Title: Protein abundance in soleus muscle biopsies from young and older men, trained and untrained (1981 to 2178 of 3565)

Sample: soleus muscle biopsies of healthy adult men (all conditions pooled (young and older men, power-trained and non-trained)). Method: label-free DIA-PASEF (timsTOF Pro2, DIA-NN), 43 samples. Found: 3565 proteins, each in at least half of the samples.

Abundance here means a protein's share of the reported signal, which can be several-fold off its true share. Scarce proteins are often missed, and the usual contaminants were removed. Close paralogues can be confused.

1981. PGPEP1 [Q9NXJ5]; 36 ppm, seen in 39 of 43
1982. CNP [P09543]; 36 ppm
1983. SRP9 [P49458]; 36 ppm, seen in 41 of 43
1984. TMX2 [Q9Y320]; 36 ppm, seen in 42 of 43
1985. AKAP12 [Q02952]; 36 ppm
1986. PTER [Q96BW5]; 36 ppm
1987. NUDT16 [Q96DE0]; 36 ppm, seen in 42 of 43
1988. VPS4B [O75351]; 36 ppm
1989. LARS1 [Q9P2J5]; 36 ppm
1990. PRKN [O60260]; 36 ppm, seen in 38 of 43
1991. LGALSL [Q3ZCW2]; 36 ppm, seen in 41 of 43
1992. COL12A1 [Q99715]; 36 ppm, seen in 40 of 43
1993. CPA4 [Q9UI42]; 36 ppm, seen in 39 of 43
1994. GPHN [Q9NQX3]; 36 ppm
1995. ADPRH [P54922]; 36 ppm, seen in 32 of 43
1996. HMGA1 [P17096]; 36 ppm
1997. CPOX [P36551]; 36 ppm
1998. NUCB1 [Q02818]; 36 ppm
1999. FUCA1 [P04066]; 35 ppm
2000. RAPGEF1 [Q13905]; 35 ppm, seen in 40 of 43
2001. EGLN1 [Q9GZT9]; 35 ppm
2002. HBS1L [Q9Y450]; 35 ppm
2003. ABHD11 [Q8NFV4]; 35 ppm
2004. HRAS [P01112]; 35 ppm, seen in 39 of 43
2005. SRP68 [Q9UHB9]; 35 ppm
2006. SH3GLB2 [Q9NR46]; 35 ppm
2007. CKAP4 [Q07065]; 35 ppm
2008. CCDC127 [Q96BQ5]; 35 ppm
2009. KTN1 [Q86UP2]; 35 ppm
2010. BPIFB1 [Q8TDL5]; 35 ppm, seen in 31 of 43
2011. SERPINA6 [P08185]; 35 ppm
2012. UBR4 [Q5T4S7]; 35 ppm
2013. OMA1 [Q96E52]; 35 ppm
2014. LAMTOR3 [Q9UHA4]; 35 ppm, seen in 41 of 43
2015. ASL [P04424]; 35 ppm
2016. SDCBP [O00560]; 35 ppm
2017. LRRC14B [A6NHZ5]; 35 ppm
2018. PRKDC [P78527]; 35 ppm
2019. BCS1L [Q9Y276]; 35 ppm
2020. SAE1 [Q9UBE0]; 35 ppm, seen in 42 of 43
2021. CILP [O75339]; 35 ppm, seen in 39 of 43
2022. XPO7 [Q9UIA9]; 35 ppm
2023. PGK2 [P07205]; 35 ppm, seen in 32 of 43
2024. CDH5 [P33151]; 35 ppm
2025. MYOC [Q99972]; 35 ppm, seen in 41 of 43
2026. NCK2 [O43639]; 35 ppm
2027. CYGB [Q8WWM9]; 35 ppm, seen in 42 of 43
2028. CHTOP [Q9Y3Y2]; 35 ppm
2029. TXN2 [Q99757]; 35 ppm, seen in 41 of 43
2030. STAT1 [P42224]; 35 ppm
2031. NIBAN2 [Q96TA1]; 35 ppm
2032. PDCD10 [Q9BUL8]; 35 ppm
2033. ARMCX3 [Q9UH62]; 35 ppm
2034. TMED1 [Q13445]; 35 ppm
2035. GNA11 [P29992]; 35 ppm, seen in 42 of 43
2036. C4orf54 [D6RIA3]; 35 ppm
2037. TBC1D24 [Q9ULP9]; 35 ppm
2038. LARS2 [Q15031]; 35 ppm
2039. BAG6 [P46379]; 35 ppm
2040. FDXR [P22570]; 34 ppm, seen in 42 of 43
2041. MRPS18A [Q9NVS2]; 34 ppm, seen in 42 of 43
2042. EMC1 [Q8N766]; 34 ppm
2043. TINAGL1 [Q9GZM7]; 34 ppm
2044. MRPL43 [Q8N983]; 34 ppm
2045. CD44 [P16070]; 34 ppm
2046. UBAP2L [Q14157]; 34 ppm
2047. HDHD3 [Q9BSH5]; 34 ppm, seen in 37 of 43
2048. GALE [Q14376]; 34 ppm, seen in 40 of 43
2049. STT3B [Q8TCJ2]; 34 ppm
2050. MTAP [Q13126]; 34 ppm
2051. SMIM20 [Q8N5G0]; 34 ppm, seen in 38 of 43
2052. VKORC1L1 [Q8N0U8]; 34 ppm, seen in 37 of 43
2053. MTIF3 [Q9H2K0]; 34 ppm
2054. MAPK3 [P27361]; 34 ppm
2055. MRPL18 [Q9H0U6]; 34 ppm
2056. ARHGAP17 [Q68EM7]; 34 ppm
2057. SNRPF [P62306]; 34 ppm, seen in 41 of 43
2058. RPL3 [P39023]; 34 ppm
2059. SEC13 [P55735]; 34 ppm, seen in 41 of 43
2060. NOP56 [O00567]; 34 ppm
2061. DCPS [Q96C86]; 34 ppm
2062. PPIC [P45877]; 34 ppm
2063. ARPP19 [P56211]; 34 ppm, seen in 37 of 43
2064. HMBS [P08397]; 34 ppm, seen in 42 of 43
2065. ITGA6 [P23229]; 34 ppm
2066. AKT2 [P31751]; 34 ppm
2067. DAZAP1 [Q96EP5]; 34 ppm, seen in 40 of 43
2068. RAB5C [P51148]; 34 ppm
2069. SF3B1 [O75533]; 34 ppm
2070. DCAF11 [Q8TEB1]; 33 ppm
2071. ACYP1 [P07311]; 33 ppm, seen in 38 of 43
2072. OSBPL9 [Q96SU4]; 33 ppm
2073. TTC38 [Q5R3I4]; 33 ppm
2074. APMAP [Q9HDC9]; 33 ppm
2075. WDR44 [Q5JSH3]; 33 ppm
2076. SRM [P19623]; 33 ppm
2077. QNG1 [Q5T6V5]; 33 ppm
2078. SAA4 [P35542]; 33 ppm, seen in 23 of 43
2079. CACYBP [Q9HB71]; 33 ppm
2080. YARS2 [Q9Y2Z4]; 33 ppm
2081. LRRC59 [Q96AG4]; 33 ppm
2082. MRPS35 [P82673]; 33 ppm
2083. NDUFAF5 [Q5TEU4]; 33 ppm, seen in 42 of 43
2084. ERO1A [Q96HE7]; 33 ppm
2085. GNG12 [Q9UBI6]; 33 ppm
2086. RWDD1 [Q9H446]; 33 ppm, seen in 34 of 43
2087. SNRPA1 [P09661]; 33 ppm
2088. MFF [Q9GZY8]; 33 ppm
2089. STEAP4 [Q687X5]; 33 ppm
2090. FLII [Q13045]; 33 ppm
2091. GPAA1 [O43292]; 33 ppm, seen in 37 of 43
2092. NEK9 [Q8TD19]; 33 ppm
2093. BCO2 [Q9BYV7]; 33 ppm
2094. RRAS2 [P62070]; 33 ppm
2095. SFXN4 [Q6P4A7]; 32 ppm
2096. RPS27 [P42677]; 32 ppm, seen in 40 of 43
2097. MYDGF [Q969H8]; 32 ppm, seen in 39 of 43
2098. TRA2B [P62995]; 32 ppm
2099. NRDC [O43847]; 32 ppm
2100. MAPRE1 [Q15691]; 32 ppm
2101. JCHAIN [P01591]; 32 ppm, seen in 27 of 43
2102. GSK3B [P49841]; 32 ppm, seen in 41 of 43
2103. NADK2 [Q4G0N4]; 32 ppm
2104. COL4A1 [P02462]; 32 ppm, seen in 25 of 43
2105. KALRN [O60229]; 32 ppm, seen in 32 of 43
2106. CLPX [O76031]; 32 ppm
2107. PPT1 [P50897]; 32 ppm, seen in 42 of 43
2108. DNAJB1 [P25685]; 32 ppm
2109. WASHC4 [Q2M389]; 32 ppm, seen in 41 of 43
2110. TARS3 [A2RTX5]; 32 ppm
2111. LYRM1 [O43325]; 32 ppm, seen in 40 of 43
2112. MFN1 [Q8IWA4]; 32 ppm
2113. MRPL3 [P09001]; 32 ppm
2114. ACTR10 [Q9NZ32]; 32 ppm
2115. TPR [P12270]; 32 ppm
2116. MAN2C1 [Q9NTJ4]; 32 ppm
2117. FUBP1 [Q96AE4]; 32 ppm, seen in 42 of 43
2118. SPATA20 [Q8TB22]; 32 ppm
2119. MOGS [Q13724]; 32 ppm
2120. CARS2 [Q9HA77]; 32 ppm
2121. PELO [Q9BRX2]; 32 ppm
2122. NUDT19 [A8MXV4]; 32 ppm
2123. CPNE1 [Q99829]; 32 ppm
2124. SNX9 [Q9Y5X1]; 32 ppm, seen in 42 of 43
2125. MRPL38 [Q96DV4]; 32 ppm
2126. SERPINA4 [P29622]; 32 ppm
2127. FRMD3 [A2A2Y4]; 32 ppm
2128. ASB14 [A6NK59]; 32 ppm, seen in 42 of 43
2129. MRPL34 [Q9BQ48]; 32 ppm
2130. PITPNA [Q00169]; 32 ppm
2131. ENSA [O43768]; 32 ppm, seen in 36 of 43
2132. BRCC3 [P46736]; 32 ppm
2133. TTC19 [Q6DKK2]; 32 ppm, seen in 40 of 43
2134. ME3 [Q16798]; 32 ppm, seen in 42 of 43
2135. C11orf54 [Q9H0W9]; 32 ppm
2136. IGHV3-7 [P01780]; 32 ppm, seen in 25 of 43
2137. SLC20A2 [Q08357]; 32 ppm, seen in 41 of 43
2138. EXOC3 [O60645]; 31 ppm, seen in 37 of 43
2139. CTNNA1 [P35221]; 31 ppm
2140. ANP32E [Q9BTT0]; 31 ppm, seen in 38 of 43
2141. THAP4 [Q8WY91]; 31 ppm, seen in 42 of 43
2142. DNAJC8 [O75937]; 31 ppm
2143. PPP1CC [P36873]; 31 ppm, seen in 42 of 43
2144. HARS2 [P49590]; 31 ppm
2145. TRAPPC3 [O43617]; 31 ppm, seen in 41 of 43
2146. WDR5 [P61964]; 31 ppm, seen in 41 of 43
2147. PEBP4 [Q96S96]; 31 ppm, seen in 42 of 43
2148. SEC24C [P53992]; 31 ppm
2149. ERI3 [O43414]; 31 ppm, seen in 38 of 43
2150. AGK [Q53H12]; 31 ppm
2151. PPP2R5E [Q16537]; 31 ppm
2152. B2M [P61769]; 31 ppm, seen in 41 of 43
2153. FBLN2 [P98095]; 31 ppm
2154. ITIH5 [Q86UX2]; 31 ppm
2155. PDK1 [Q15118]; 31 ppm
2156. RAB5A [P20339]; 31 ppm
2157. PSPC1 [Q8WXF1]; 31 ppm
2158. TPRKB [Q9Y3C4]; 31 ppm
2159. NFIX [Q14938]; 31 ppm
2160. CMAS [Q8NFW8]; 31 ppm
2161. HSPA14 [Q0VDF9]; 31 ppm, seen in 39 of 43
2162. RBBP4 [Q09028]; 31 ppm, seen in 42 of 43
2163. UBE2H [P62256]; 31 ppm, seen in 42 of 43
2164. NUDT14 [O95848]; 31 ppm, seen in 40 of 43
2165. TRIM63 [Q969Q1]; 31 ppm
2166. LAMA5 [O15230]; 31 ppm
2167. NIT1 [Q86X76]; 31 ppm
2168. RPRD1B [Q9NQG5]; 31 ppm
2169. CA4 [P22748]; 31 ppm
2170. CAPG [P40121]; 31 ppm
2171. SETD3 [Q86TU7]; 31 ppm
2172. AGRN [O00468]; 31 ppm
2173. ZRANB2 [O95218]; 31 ppm, seen in 41 of 43
2174. PEX14 [O75381]; 31 ppm, seen in 41 of 43
2175. METAP1 [P53582]; 31 ppm
2176. EIF2S3 [P41091]; 31 ppm, seen in 40 of 43
2177. LDAF1 [Q96B96]; 31 ppm, seen in 32 of 43
2178. PTGS1 [P23219]; 31 ppm, seen in 30 of 43